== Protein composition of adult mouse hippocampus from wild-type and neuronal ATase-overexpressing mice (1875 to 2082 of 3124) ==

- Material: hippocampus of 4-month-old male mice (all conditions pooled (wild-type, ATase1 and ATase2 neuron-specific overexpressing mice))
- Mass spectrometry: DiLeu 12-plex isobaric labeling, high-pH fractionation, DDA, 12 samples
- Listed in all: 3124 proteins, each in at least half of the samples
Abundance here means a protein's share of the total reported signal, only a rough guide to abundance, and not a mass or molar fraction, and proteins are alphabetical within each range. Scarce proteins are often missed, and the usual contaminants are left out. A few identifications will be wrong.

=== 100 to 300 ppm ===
- Alanine--tRNA ligase, mitochondrial (Aars2)
- AarF domain-containing protein kinase 1 (Adck1)
- Adenylosuccinate synthetase isozyme 1 (Adss1)
- Arf-GAP with GTPase, ANK repeat and PH domain-containing protein 3 (Agap3)
- Protein argonaute-1 (Ago1)
- Putative adenosylhomocysteinase 3 (Ahcyl2)
- Apoptosis-inducing factor 1, mitochondrial (Aifm1)
- Aminoacyl tRNA synthase complex-interacting multifunctional protein 1 (Aimp1)
- RAC-beta serine/threonine-protein kinase (Akt2)
- Aldehyde dehydrogenase, mitochondrial (Aldh2)
- N-acetylglucosamine-6-phosphate deacetylase (Amdhd2)
- Anaphase-promoting complex subunit 1 (Anapc1)
- AP-3 complex subunit mu-1 (Ap3m1)
- Amyloid-beta A4 precursor protein-binding family A member 1 (Apba1)
- Amyloid beta precursor like protein 2 (Aplp2)
- Apolipoprotein A-II (Apoa2)
- Rho GTPase-activating protein 26 (Arhgap26)
- Rho GTPase-activating protein 5 (Arhgap5)
- AT-rich interactive domain-containing protein 1A (Arid1a)
- Armadillo repeat-containing protein 1 (Armc1)
- Armadillo repeat-containing protein 10 (Armc10)
- Splicing regulator ARVCF (Arvcf)
- Acid ceramidase (Asah1)
- ATP synthase F(0) complex subunit e, mitochondrial (Atp5me)
- V-type proton ATPase subunit S1 (Atp6ap1)
- Late secretory pathway protein AVL9 homolog (Avl9)
- Basal cell adhesion molecule (Bcam)
- Serine/threonine-protein kinase B-raf (Braf)
- BMP/retinoic acid-inducible neural-specific protein 1 (Brinp1)
- Protein BRICK1 (Brk1)
- Mitotic checkpoint protein BUB3 (Bub3)
- Multifunctional protein CAD (Cad)
- Calbindin (Calb1)
- Calcium/calmodulin-dependent protein kinase type II subunit gamma (Camk2g)
- E3 ubiquitin-protein ligase CBL (Cbl)
- Coiled-coil domain-containing protein 22 (Ccdc22)
- CUGBP Elav-like family member 1 (Celf1)
- Charged multivesicular body protein 1B2 (Chmp1b2/Chmp1b1)
- Cysteine and histidine-rich domain-containing protein 1 (Chordc1)
- H(+)/Cl(-) exchange transporter 3 (Clcn3)
- Chloride intracellular channel protein 4 (Clic4)
- Clavesin-1 (Clvs1)
- Clavesin-2 (Clvs2)
- COP9 signalosome complex subunit 3 (Cops3)
- COP9 signalosome complex subunit 7a (Cops7a)
- CTP synthase 1 (Ctps1)
- DDB1- and CUL4-associated factor 7 (Dcaf7)
- Triacylglycerol hydrolase DDHD2 (Ddhd2)
- ATP-dependent RNA helicase DDX42 (Ddx42)
- Diacylglycerol kinase iota (Dgki)
- Diacylglycerol kinase theta (Dgkq)
- Dihydroorotate dehydrogenase (quinone), mitochondrial (Dhodh)
- Dehydrogenase/reductase SDR family member 4 (Dhrs4)
- ATP-dependent RNA helicase DHX15 (Dhx15)
- H/ACA ribonucleoprotein complex subunit DKC1 (Dkc1)
- Dipeptidyl peptidase 8 (Dpp8)
- D-aminoacyl-tRNA deacylase 2 (Dtd2)
- tRNA-dihydrouridine(47) synthase [NAD(P)(+)]-like (Dus3l)
- Dual specificity protein phosphatase 15 (Dusp15)
- Elongation factor-like GTPase 1 (Efl1)
- Eukaryotic translation initiation factor 3 subunit D (Eif3d)
- Eukaryotic translation initiation factor 3 subunit H (Eif3h)
- Engulfment and cell motility protein 2 (Elmo2)
- ER membrane protein complex subunit 8 (Emc8)
- Echinoderm microtubule-associated protein-like 4 (Eml4)
- Endoplasmic reticulum-Golgi intermediate compartment protein 1 (Ergic1)
- Exocyst complex component 4 (Exoc4)
- Exocyst complex component 5 (Exoc5)
- Exocyst complex component 6B (Exoc6b)
- Nuclease EXOG, mitochondrial (Exog)
- Fragile X messenger ribonucleoprotein 1 (Fmr1)
- Gamma-aminobutyric acid receptor subunit alpha-4 (Gabra4)
- Polypeptide N-acetylgalactosaminyltransferase 16 (Galnt16)
- Glycine amidinotransferase, mitochondrial (Gatm)
- 2-amino-3-ketobutyrate coenzyme A ligase, mitochondrial (Gcat)
- GDP-D-glucose phosphorylase 1 (Gdpgp1)
- Golgi to ER traffic protein 4 homolog (Get4)
- Gamma-glutamylaminecyclotransferase (Ggact)
- Guanine nucleotide-binding protein G(I)/G(S)/G(O) subunit gamma-10 (Gng10)
- Glutathione S-transferase theta-1 (Gstt1)
- Hydroxyacylglutathione hydrolase-like protein (Haghl)
- E3 ubiquitin-protein ligase HECTD1 (Hectd1)
- Serine protease HTRA1 (Htra1)
- Inner centromere protein (Incenp)
- IQ motif and SEC7 domain-containing protein 3 (Iqsec3)
- Integrin beta-8 (Itgb8)
- Junction plakoglobin (Jup)
- ATP-sensitive inward rectifier potassium channel 10 (Kcnj10)
- Potassium voltage-gated channel subfamily KQT member 2 (Kcnq2)
- Laminin subunit alpha-5 (Lama5)
- Complex III assembly factor LYRM7 (Lyrm7)
- Dual specificity mitogen-activated protein kinase kinase 2 (Map2k2)
- MAP6 domain-containing protein 1 (Map6d1)
- Microtubule-associated protein RP/EB family member 2 (Mapre2)
- E3 ubiquitin-protein ligase MIB2 (Mib2)
- Calcium uptake protein 1, mitochondrial (Micu1)
- Myeloid leukemia factor 2 (Mlf2)
- MOB-like protein phocein (Mob4)
- Large ribosomal subunit protein uL22m (Mrpl22)
- Small ribosomal subunit protein mS40 (Mrps18b)
- Small ribosomal subunit protein mS34 (Mrps34)
- Mitochondrial peptide methionine sulfoxide reductase (Msra)
- Monofunctional C1-tetrahydrofolate synthase, mitochondrial (Mthfd1l)
- Unconventional myosin-Ib (Myo1b)
- N-acetyl-D-glucosamine kinase (Nagk)
- Neural cell adhesion molecule 2 (Ncam2)
- Nucleolar protein 3 (Nol3)
- Nucleolar protein 56 (Nop56)
- Nucleolar protein 58 (Nop58)
- RNA-binding protein Nova-1 (Nova1)
- Neural proliferation differentiation and control protein 1 (Npdc1)
- Nuclear receptor-binding protein (Nrbp1)
- Neuropilin-2 (Nrp2)
- Iron-sulfur cluster transfer protein NUBPL (Nubpl)
- Bis(5'-nucleosyl)-tetraphosphatase [asymmetrical] (Nudt2)
- Nuclear mitotic apparatus protein 1 (Numa1)
- Protein OSCP1 (Oscp1)
- Protein-arginine deiminase type-2 (Padi2)
- Platelet-activating factor acetylhydrolase IB subunit alpha1 (Pafah1b3)
- Serine/threonine-protein kinase PAK 1 (Pak1)
- Protein pelota homolog (Pelo)
- Membrane-associated phosphatidylinositol transfer protein 3 (Pitpnm3)
- Inactive phospholipase C-like protein 2 (Plcl2)
- Plexin-C1 (Plxnc1)
- Mitochondrial-processing peptidase subunit beta (Pmpcb)
- Apoptosis-stimulating of p53 protein 1 (Ppp1r13b)
- Serine/threonine-protein phosphatase 2A 56 kDa regulatory subunit beta isoform (Ppp2r5b)
- Serine/threonine-protein phosphatase 2A 56 kDa regulatory subunit epsilon isoform (Ppp2r5e)
- Serine/threonine-protein phosphatase 6 regulatory subunit 3 (Ppp6r3)
- Protein phosphatase PTC7 homolog (Pptc7)
- Phosphatidylinositol 3,4,5-trisphosphate-dependent Rac exchanger 1 protein (Prex1)
- 5'-AMP-activated protein kinase catalytic subunit alpha-1 (Prkaa1)
- Protein arginine N-methyltransferase 1 (Prmt1)
- Major prion protein (Prnp)
- Proline-rich transmembrane protein 2 (Prrt2)
- Proteasome subunit alpha type-4 (Psma4)
- Proteasome subunit alpha type-5 (Psma5)
- Proteasome activator complex subunit 2 (Psme2)
- Phosphoserine phosphatase (Psph)
- Polypyrimidine tract-binding protein 2 (Ptbp2)
- Tyrosine-protein phosphatase non-receptor type 5 (Ptpn5)
- Peptidyl-tRNA hydrolase 2, mitochondrial (Ptrh2)
- Pyrroline-5-carboxylate reductase 2 (Pycr2/Pycr1)
- Ras-related protein Ral-B (Ralb)
- Ral GTPase-activating protein subunit beta (Ralgapb)
- Ran-binding protein 10 (Ranbp10)
- Probable arginine--tRNA ligase, mitochondrial (Rars2)
- Ribonucleoprotein PTB-binding 1 (Raver1)
- Protein RCC2 (Rcc2)
- RELT-like protein 2 (Rell2)
- Mitochondrial Rho GTPase 2 (Rhot2)
- Ribosomal oxygenase 1 (Riox1)
- Regulator of microtubule dynamics protein 3 (Rmdn3)
- E3 ubiquitin-protein ligase RNF126 (Rnf126)
- E3 ubiquitin-protein ligase RNF31 (Rnf31)
- Large ribosomal subunit protein uL5 (Rpl11)
- Large ribosomal subunit protein uL13 (Rpl13a)
- Large ribosomal subunit protein uL10 (Rplp0)
- Small ribosomal subunit protein uS8 (Rps15a)
- Ras-related GTP-binding protein A (Rraga)
- Sec1 family domain-containing protein 1 (Scfd1)
- Epimerase family protein SDR39U1 (Sdr39u1)
- Protein SEC13 homolog (Sec13)
- Protein transport protein Sec16A (Sec16a)
- SEC23-interacting protein (Sec23ip)
- Alpha-1-antitrypsin 1-4 (Serpina1d)
- Splicing factor 3B subunit 5 (Sf3b5)
- Long-chain fatty acid transport protein 4 (Slc27a4)
- Solute carrier family 2, facilitated glucose transporter member 1 (Slc2a1)
- Large neutral amino acids transporter small subunit 4 (Slc43a2)
- Sodium- and chloride-dependent GABA transporter 3 (Slc6a11)
- Small nuclear ribonucleoprotein-associated protein B (Snrpb/Snrpn)
- Sorting nexin-16 (Snx16)
- Sorting nexin-4 (Snx4)
- VPS10 domain-containing receptor SorCS2 (Sorcs2)
- Son of sevenless homolog 1 (Sos1)
- C-Jun-amino-terminal kinase-interacting protein 4 (Spag9)
- Striated muscle-specific serine/threonine-protein kinase (Speg)
- A-kinase anchor protein SPHKAP (Sphkap)
- Protein spire homolog 1 (Spire1)
- Testican-2 (Spock2)
- Serine/arginine-rich splicing factor 2 (Srsf2)
- Serine/threonine-protein kinase STK11 (Stk11)
- Dolichyl-diphosphooligosaccharide--protein glycosyltransferase subunit STT3A (Stt3a)
- SURP and G-patch domain-containing protein 2 (Sugp2)
- Transferrin receptor protein 1 (Tfrc)
- Thioredoxin-related transmembrane protein 2 (Tmx2)
- Tropomyosin alpha-4 chain (Tpm4)
- Trafficking protein particle complex subunit 11 (Trappc11)
- Trafficking protein particle complex subunit 14 (Trappc14)
- Trafficking protein particle complex subunit 9 (Trappc9)
- Tuberin (Tsc2)
- Protein tweety homolog 3 (Ttyh3)
- Tubulin gamma-2 chain (Tubg2/Tubg1)
- Splicing factor U2AF 35 kDa subunit (U2af1)
- Ubiquitin-protein ligase E3A (Ube3a)
- Ubiquitin recognition factor in ER-associated degradation protein 1 (Ufd1)
- UDP-glucose:glycoprotein glucosyltransferase 1 (Uggt1)
- Ubiquitin carboxyl-terminal hydrolase 14 (Usp14)
- Vacuolar protein sorting-associated protein 33B (Vps33b)
- Syndetin (Vps50)
- Vacuolar protein sorting-associated protein 52 homolog (Vps52)
- Vacuolar protein sorting-associated protein VTA1 homolog (Vta1)
- Serine/threonine-protein kinase WNK1 (Wnk1)
- YTH domain-containing family protein 1 (Ythdf1)
- Zinc finger and BTB domain-containing protein 18 (Zbtb18)
- Palmitoyltransferase ZDHHC8 (Zdhhc8)
- Zinc finger ZZ-type and EF-hand domain-containing protein 1 (Zzef1)